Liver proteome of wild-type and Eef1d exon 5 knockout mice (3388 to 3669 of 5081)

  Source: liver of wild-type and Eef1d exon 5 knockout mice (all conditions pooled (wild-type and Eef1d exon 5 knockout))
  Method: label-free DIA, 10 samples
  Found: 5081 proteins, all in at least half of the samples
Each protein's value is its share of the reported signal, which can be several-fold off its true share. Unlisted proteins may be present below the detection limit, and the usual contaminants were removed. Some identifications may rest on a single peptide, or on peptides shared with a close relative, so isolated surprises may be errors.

  Txlng, Gamma-taxilin — 13 ppm
  Pank4, 4'-phosphopantetheine phosphatase — 13 ppm
  Sun2, SUN domain-containing protein 2 — 13 ppm
  Lcat, Phosphatidylcholine-sterol acyltransferase — 13 ppm
  Mrps6, Small ribosomal subunit protein bS6m — 13 ppm
  Vps26b, Vacuolar protein sorting-associated protein 26B — 13 ppm
  Trip10, Cdc42-interacting protein 4 — 13 ppm
  Lancl2, LanC-like protein 2 — 13 ppm
  Aasdhppt, L-aminoadipate-semialdehyde dehydrogenase-phosphopantetheinyl transferase — 13 ppm
  Pik3r4, Phosphoinositide 3-kinase regulatory subunit 4 — 13 ppm
  Zc3h4, Zinc finger CCCH domain-containing protein 4 — 13 ppm
  Micu2, Calcium uptake protein 2, mitochondrial — 13 ppm
  Ppp1cc, Serine/threonine-protein phosphatase PP1-gamma catalytic subunit — 13 ppm
  Ank3, Ankyrin-3 — 13 ppm
  Rab29, Ras-related protein Rab-7L1 — 13 ppm
  Vav2, Guanine nucleotide exchange factor VAV2 — 13 ppm
  Aftph, Aftiphilin — 13 ppm
  Fam91a1, Protein FAM91A1 — 13 ppm
  Nectin2, Nectin-2 — 13 ppm
  Smim4 — 13 ppm
  Lamb2, Laminin subunit beta-2 — 13 ppm
  Dpysl3, Dihydropyrimidinase-related protein 3 — 13 ppm
  Dysf, Dysferlin — 13 ppm
  Stx16, Syntaxin-16 — 13 ppm
  Atg4b, Cysteine protease ATG4B — 13 ppm
  Rras2, Ras-related protein R-Ras2 — 13 ppm
  Dars2, Aspartate--tRNA ligase, mitochondrial — 13 ppm
  Galc, Galactocerebrosidase — 13 ppm
  Inf2, Inverted formin-2 — 13 ppm
  Cyrib, CYFIP-related Rac1 interactor B — 13 ppm
  Sidt2, SID1 transmembrane family member 2 — 13 ppm
  Dennd4c, DENN domain-containing protein 4C — 13 ppm
  Paxbp1, PAX3- and PAX7-binding protein 1 — 13 ppm
  Dnajb1, DnaJ homolog subfamily B member 1 — 13 ppm
  Lig3, DNA ligase 3 — 13 ppm
  Thyn1, Thymocyte nuclear protein 1 — 13 ppm
  Rabgef1, Rab5 GDP/GTP exchange factor — 13 ppm
  Ifitm2, Interferon-induced transmembrane protein 2 — 13 ppm
  Cst3, Cystatin-C — 13 ppm
  Vps51, Vacuolar protein sorting-associated protein 51 homolog — 13 ppm
  Rab11a, Ras-related protein Rab-11A — 13 ppm
  Parp3, Protein mono-ADP-ribosyltransferase PARP3 — 13 ppm
  Thbs1, Thrombospondin-1 — 13 ppm
  Tars3, Threonine--tRNA ligase 2, cytoplasmic — 13 ppm
  Tiprl, TIP41-like protein — 13 ppm
  Chid1, Chitinase domain-containing protein 1 — 13 ppm
  Ahcyl2, Putative adenosylhomocysteinase 3 — 13 ppm
  Bloc1s4, Biogenesis of lysosome-related organelles complex 1 subunit 4 — 13 ppm
  Rab12, Ras-related protein Rab-12 — 13 ppm
  Sgk2, Serine/threonine-protein kinase Sgk2 — 12 ppm
  Ctso, Cathepsin O — 12 ppm, detected in 8 of 10
  Shroom1, Protein Shroom1 — 12 ppm
  Pex26, Peroxisome assembly protein 26 — 12 ppm
  Efr3a, Protein EFR3 homolog A — 12 ppm
  Dohh, Deoxyhypusine hydroxylase — 12 ppm
  Tbc1d13, TBC1 domain family member 13 — 12 ppm
  Lifr, Leukemia inhibitory factor receptor — 12 ppm
  Trmt1l, tRNA (guanine(27)-N(2))-dimethyltransferase — 12 ppm
  Relch, RAB11-binding protein RELCH — 12 ppm
  Pex7, Peroxisomal targeting signal 2 receptor — 12 ppm
  Rabac1, Prenylated Rab acceptor protein 1 — 12 ppm
  Sympk, Symplekin — 12 ppm
  Oxct1, Succinyl-CoA:3-ketoacid coenzyme A transferase 1, mitochondrial — 12 ppm
  Parp14, Protein mono-ADP-ribosyltransferase PARP14 — 12 ppm
  Smpd4, Sphingomyelin phosphodiesterase 4 — 12 ppm
  Hsd3b1, 3 beta-hydroxysteroid dehydrogenase/Delta 5-->4-isomerase type 1 — 12 ppm
  Uqcc3, Ubiquinol-cytochrome-c reductase complex assembly factor 3 — 12 ppm
  Abhd5, 1-acylglycerol-3-phosphate O-acyltransferase ABHD5 — 12 ppm
  Rhod, Rho-related GTP-binding protein RhoD — 12 ppm
  Niban1, Protein Niban 1 — 12 ppm
  Gtpbp4, GTP-binding protein 4 — 12 ppm
  Phpt1, 14 kDa phosphohistidine phosphatase — 12 ppm
  Cd302, CD302 antigen — 12 ppm
  Map7d1, MAP7 domain-containing protein 1 — 12 ppm
  Rbm12, RNA-binding protein 12 — 12 ppm
  Tbc1d24, TBC1 domain family member 24 — 12 ppm
  Orm1, Alpha-1-acid glycoprotein 1 — 12 ppm
  Cmtm6, CKLF-like MARVEL transmembrane domain-containing protein 6 — 12 ppm, detected in 8 of 10
  Rbm22, Pre-mRNA-splicing factor RBM22 — 12 ppm
  Sft2d3, Vesicle transport protein SFT2C — 12 ppm
  Aif1, Allograft inflammatory factor 1 — 12 ppm
  Igf2r, Cation-independent mannose-6-phosphate receptor — 12 ppm
  Arl2, ADP-ribosylation factor-like protein 2 — 12 ppm
  Itga2b, Integrin alpha-IIb — 12 ppm
  MINDY3 — 12 ppm
  Prcp, Lysosomal Pro-X carboxypeptidase — 12 ppm
  Gabarapl2, Gamma-aminobutyric acid receptor-associated protein-like 2 — 12 ppm
  Bscl2, Seipin — 12 ppm
  Plekhf1, Pleckstrin homology domain-containing family F member 1 — 12 ppm
  Exosc9, Exosome complex component RRP45 — 12 ppm
  Srrm1, Serine/arginine repetitive matrix protein 1 — 12 ppm
  Gprc5c, G-protein coupled receptor family C group 5 member C — 12 ppm
  Gtf2b, Transcription initiation factor IIB — 12 ppm
  Pid1, PTB-containing, cubilin and LRP1-interacting protein — 12 ppm
  Nme6, Nucleoside diphosphate kinase 6 — 12 ppm
  Wdr44, WD repeat-containing protein 44 — 12 ppm
  Fam98a, Protein FAM98A — 12 ppm
  Hscb, Iron-sulfur cluster co-chaperone protein HscB — 12 ppm
  Dpep1, Dipeptidase 1 — 12 ppm
  Ssu72, RNA polymerase II subunit A C-terminal domain phosphatase SSU72 — 12 ppm
  Pcmtd2, Protein-L-isoaspartate O-methyltransferase domain-containing protein 2 — 12 ppm
  Znf622, Cytoplasmic 60S subunit biogenesis factor ZNF622 — 12 ppm
  Zc3h15, Zinc finger CCCH domain-containing protein 15 — 12 ppm
  Elp1, Elongator complex protein 1 — 12 ppm
  Iscu, Iron-sulfur cluster assembly enzyme ISCU — 12 ppm
  Mob4, MOB-like protein phocein — 12 ppm
  Hmgn5, High mobility group nucleosome-binding domain-containing protein 5 — 12 ppm
  Parp12, Protein mono-ADP-ribosyltransferase PARP12 — 12 ppm
  Mtatp6, ATP synthase F(0) complex subunit a — 12 ppm
  Otud4, OTU domain-containing protein 4 — 12 ppm
  Bud31, Protein BUD31 homolog — 12 ppm
  Chmp3, Charged multivesicular body protein 3 — 12 ppm
  Smpdl3a, Cyclic GMP-AMP phosphodiesterase SMPDL3A — 12 ppm
  C1rl, Complement C1r subcomponent-like protein — 12 ppm
  Myorg, Myogenesis-regulating glycosidase — 12 ppm
  Mpo, Myeloperoxidase — 12 ppm
  Mrpl20, Large ribosomal subunit protein bL20m — 12 ppm
  Elmod2, ELMO domain-containing protein 2 — 12 ppm
  Myl9, Myosin regulatory light polypeptide 9 — 12 ppm
  Nt5dc1, 5'-nucleotidase domain-containing protein 1 — 12 ppm
  TCAIM, T-cell activation inhibitor, mitochondrial — 12 ppm
  Kif13a, Kinesin-like protein KIF13A — 12 ppm
  Cdkn2aip, CDKN2A-interacting protein — 12 ppm
  Actl6a, Actin-like protein 6A — 12 ppm
  Vnn1, Pantetheinase — 12 ppm
  Atpaf1, ATP synthase mitochondrial F1 complex assembly factor 1 — 12 ppm
  Rictor, Rapamycin-insensitive companion of mTOR — 12 ppm
  Dock5, Dedicator of cytokinesis protein 5 — 12 ppm
  Nostrin, Nostrin — 12 ppm
  Pelo, Protein pelota homolog — 12 ppm
  Tyw1, S-adenosyl-L-methionine-dependent tRNA 4-demethylwyosine synthase TYW1 — 12 ppm
  Cpsf7, Cleavage and polyadenylation specificity factor subunit 7 — 12 ppm
  Pptc7, Protein phosphatase PTC7 homolog — 12 ppm
  Ilkap, Integrin-linked kinase-associated serine/threonine phosphatase 2C — 12 ppm
  Ccar1, Cell division cycle and apoptosis regulator protein 1 — 12 ppm
  Trip12, E3 ubiquitin-protein ligase TRIP12 — 12 ppm
  Map3k11, Mitogen-activated protein kinase kinase kinase 11 — 12 ppm, detected in 9 of 10
  Plekho2, Pleckstrin homology domain-containing family O member 2 — 12 ppm
  Calcrl, Calcitonin gene-related peptide type 1 receptor — 12 ppm
  Magoh, Protein mago nashi homolog — 12 ppm
  Cfap20, Cilia- and flagella-associated protein 20 — 12 ppm
  Tatdn1, Deoxyribonuclease TATDN1 — 12 ppm, detected in 8 of 10
  Cgnl1, Cingulin-like protein 1 — 12 ppm
  Golga5, Golgin subfamily A member 5 — 12 ppm
  Ddx18, ATP-dependent RNA helicase DDX18 — 12 ppm
  Cdc37l1, Hsp90 co-chaperone Cdc37-like 1 — 12 ppm
  Cdh5, Cadherin-5 — 12 ppm
  Rasip1, Ras-interacting protein 1 — 12 ppm
  Actb, Actin, cytoplasmic 1 — 12 ppm
  Rpf2, Ribosome production factor 2 homolog — 12 ppm
  Tmem70, Transmembrane protein 70, mitochondrial — 12 ppm
  Ddx3y, ATP-dependent RNA helicase DDX3Y — 12 ppm
  Npl, N-acetylneuraminate lyase — 12 ppm
  Arhgef7, Rho guanine nucleotide exchange factor 7 — 12 ppm
  Thoc1, THO complex subunit 1 — 12 ppm
  Rad21, Double-strand-break repair protein rad21 homolog — 12 ppm
  Guf1, Translation factor Guf1, mitochondrial — 11 ppm, detected in 9 of 10
  Mgat1, Alpha-1,3-mannosyl-glycoprotein 2-beta-N-acetylglucosaminyltransferase — 11 ppm
  Rnf123, E3 ubiquitin-protein ligase RNF123 — 11 ppm
  Cldn3, Claudin-3 — 11 ppm
  Nubp2, Cytosolic Fe-S cluster assembly factor NUBP2 — 11 ppm
  Mcmbp, Mini-chromosome maintenance complex-binding protein — 11 ppm
  Spast, Spastin — 11 ppm
  Esrp2, Epithelial splicing regulatory protein 2 — 11 ppm
  Ppp1r21, Protein phosphatase 1 regulatory subunit 21 — 11 ppm
  Gmpr2, GMP reductase 2 — 11 ppm
  Nip7, 60S ribosome subunit biogenesis protein NIP7 homolog — 11 ppm
  Gsk3a, Glycogen synthase kinase-3 alpha — 11 ppm
  Alg3, Dol-P-Man:Man(5)GlcNAc(2)-PP-Dol alpha-1,3-mannosyltransferase — 11 ppm
  Optn, Optineurin — 11 ppm
  Sar1a, Small COPII coat GTPase SAR1A — 11 ppm
  Trim12a, Tripartite motif-containing protein 12A — 11 ppm
  Cebpzos, Protein CEBPZOS — 11 ppm, detected in 8 of 10
  Mtres1, Mitochondrial transcription rescue factor 1 — 11 ppm
  Qrsl1, Glutamyl-tRNA(Gln) amidotransferase subunit A, mitochondrial — 11 ppm
  Arrb1, Beta-arrestin-1 — 11 ppm
  Phldb2, Pleckstrin homology-like domain family B member 2 — 11 ppm
  Wdr48, WD repeat-containing protein 48 — 11 ppm
  Pelp1, Proline-, glutamic acid- and leucine-rich protein 1 — 11 ppm
  Exoc5, Exocyst complex component 5 — 11 ppm
  Dnm3, Dynamin-3 — 11 ppm
  Pank1, Pantothenate kinase 1 — 11 ppm
  Brox, BRO1 domain-containing protein BROX — 11 ppm
  Gltpd2, Glycolipid transfer protein domain-containing protein 2 — 11 ppm
  Thoc6, THO complex subunit 6 homolog — 11 ppm
  Cnpy3, Protein canopy homolog 3 — 11 ppm, detected in 9 of 10
  Tfip11, Tuftelin-interacting protein 11 — 11 ppm
  Wdr45, WD repeat domain phosphoinositide-interacting protein 4 — 11 ppm
  Cd44, CD44 antigen — 11 ppm
  Inppl1, Phosphatidylinositol 3,4,5-trisphosphate 5-phosphatase 2 — 11 ppm
  Pomp, Proteasome maturation protein — 11 ppm, detected in 8 of 10
  Stat2, Signal transducer and activator of transcription 2 — 11 ppm
  Pqbp1, Polyglutamine-binding protein 1 — 11 ppm
  Magi1, Membrane-associated guanylate kinase, WW and PDZ domain-containing protein 1 — 11 ppm
  Wapl, Wings apart-like protein homolog — 11 ppm
  Ist1, IST1 homolog — 11 ppm
  Frmd8, FERM domain-containing protein 8 — 11 ppm
  Oasl1, 2'-5'-oligoadenylate synthase-like protein 1 — 11 ppm
  Lmbrd1, Lysosomal cobalamin transport escort protein LMBD1 — 11 ppm
  Nfix, Nuclear factor 1 X-type — 11 ppm
  Ddx56, Probable ATP-dependent RNA helicase DDX56 — 11 ppm
  Rnf126, E3 ubiquitin-protein ligase RNF126 — 11 ppm
  Gipc1, PDZ domain-containing protein GIPC1 — 11 ppm
  Napsa, Napsin-A — 11 ppm
  Gba2, Non-lysosomal glucosylceramidase — 11 ppm
  Serpina1a, Alpha-1-antitrypsin 1-1 — 11 ppm
  Ube2h, Ubiquitin-conjugating enzyme E2 H — 11 ppm
  Prox1, Prospero homeobox protein 1 — 11 ppm
  Tarbp2, RISC-loading complex subunit TARBP2 — 11 ppm
  Vps13a, Intermembrane lipid transfer protein VPS13A — 11 ppm
  Tssc4, U5 small nuclear ribonucleoprotein TSSC4 — 11 ppm
  Syne2, Nesprin-2 — 11 ppm
  Bzw2 — 11 ppm
  Sumf2, Inactive C-alpha-formylglycine-generating enzyme 2 — 11 ppm
  Zpr1, Zinc finger protein ZPR1 — 11 ppm
  Cdc42ep4, Cdc42 effector protein 4 — 11 ppm
  Exoc3, Exocyst complex component 3 — 11 ppm
  Ablim1, Actin-binding LIM protein 1 — 11 ppm
  Adap2, Arf-GAP with dual PH domain-containing protein 2 — 11 ppm
  Oxnad1, Oxidoreductase NAD-binding domain-containing protein 1 — 11 ppm
  Itch, E3 ubiquitin-protein ligase Itchy — 11 ppm
  Cstf3, Cleavage stimulation factor subunit 3 — 11 ppm
  Ptdss1, Phosphatidylserine synthase 1 — 11 ppm
  Rnaseh2a, Ribonuclease H2 subunit A — 11 ppm, detected in 9 of 10
  Mtmr9, Myotubularin-related protein 9 — 11 ppm
  Ctsh, Pro-cathepsin H — 11 ppm
  Rap1gds1, Rap1 GTPase-GDP dissociation stimulator 1 — 11 ppm
  Srsf4, Serine/arginine-rich splicing factor 4 — 11 ppm
  C1galt1c1, C1GALT1-specific chaperone 1 — 11 ppm
  Vps52, Vacuolar protein sorting-associated protein 52 homolog — 11 ppm
  Nmrk1, Nicotinamide riboside kinase 1 — 11 ppm
  Necap2, Adaptin ear-binding coat-associated protein 2 — 11 ppm, detected in 8 of 10
  Psmd10, 26S proteasome non-ATPase regulatory subunit 10 — 11 ppm
  Focad, Focadhesin — 11 ppm
  Serpinh1, Serpin H1 — 11 ppm
  Scoc, Short coiled-coil protein — 11 ppm
  Creb1, Cyclic AMP-responsive element-binding protein 1 — 11 ppm, detected in 9 of 10
  Vti1b, Vesicle transport through interaction with t-SNAREs homolog 1B — 11 ppm
  Lsm14b, Protein LSM14 homolog B — 11 ppm
  Ighm, Immunoglobulin heavy constant mu — 11 ppm
  Tsen34, tRNA-splicing endonuclease subunit Sen34 — 11 ppm
  Commd8, COMM domain-containing protein 8 — 11 ppm
  U2af1, Splicing factor U2AF 35 kDa subunit — 11 ppm
  Ncbp3, Nuclear cap-binding protein subunit 3 — 11 ppm
  Stx7, Syntaxin-7 — 11 ppm
  Poglut3, Protein O-glucosyltransferase 3 — 11 ppm
  Rnf13, E3 ubiquitin-protein ligase RNF13 — 11 ppm
  Ipo11, Importin-11 — 10 ppm
  Stag2, Cohesin subunit SA-2 — 10 ppm
  Hmox1, Heme oxygenase 1 — 10 ppm, detected in 9 of 10
  Vps16, Vacuolar protein sorting-associated protein 16 homolog — 10 ppm
  Zw10, Centromere/kinetochore protein zw10 homolog — 10 ppm
  Clcn2, Chloride channel protein 2 — 10 ppm
  Inpp5f, Phosphatidylinositide phosphatase SAC2 — 10 ppm
  Pde2a, cGMP-dependent 3',5'-cyclic phosphodiesterase — 10 ppm
  Trir, Telomerase RNA component interacting RNase — 10 ppm
  Dhx36, ATP-dependent DNA/RNA helicase DHX36 — 10 ppm
  Inpp5b, Type II inositol 1,4,5-trisphosphate 5-phosphatase — 10 ppm
  Trip4, Activating signal cointegrator 1 — 10 ppm
  Exosc6, Exosome complex component MTR3 — 10 ppm
  Gabarapl1, Gamma-aminobutyric acid receptor-associated protein-like 1 — 10 ppm
  Gcc2, GRIP and coiled-coil domain-containing protein 2 — 10 ppm
  Ppp6r2, Serine/threonine-protein phosphatase 6 regulatory subunit 2 — 10 ppm, detected in 8 of 10
  Tdrd3, Tudor domain-containing protein 3 — 10 ppm
  Tymp, Thymidine phosphorylase — 10 ppm
  Mrfap1, MORF4 family-associated protein 1 — 10 ppm
  Rabl3, Rab-like protein 3 — 10 ppm
  Rmc1, Regulator of MON1-CCZ1 complex — 10 ppm
  Commd10, COMM domain-containing protein 10 — 10 ppm
  Ndst1, Bifunctional heparan sulfate N-deacetylase/N-sulfotransferase 1 — 10 ppm
  Bop1, Ribosome biogenesis protein BOP1 — 10 ppm
  Timm10b, Mitochondrial import inner membrane translocase subunit Tim10 B — 10 ppm
  Cpeb2, Cytoplasmic polyadenylation element-binding protein 2 — 10 ppm
  Cln5, Bis(monoacylglycero)phosphate synthase CLN5 — 10 ppm
  Mrpl55, Large ribosomal subunit protein mL55 — 10 ppm
  Zyx, Zyxin — 10 ppm
  Bco2, Carotenoid-cleaving dioxygenase, mitochondrial — 10 ppm
  Zhx3, Zinc fingers and homeoboxes protein 3 — 10 ppm
  Bcl7c, B-cell CLL/lymphoma 7 protein family member C — 10 ppm
  Tdrd7, Tudor domain-containing protein 7 — 10 ppm
  Supt6h, Transcription elongation factor SPT6 — 10 ppm
  Vasp, Vasodilator-stimulated phosphoprotein — 10 ppm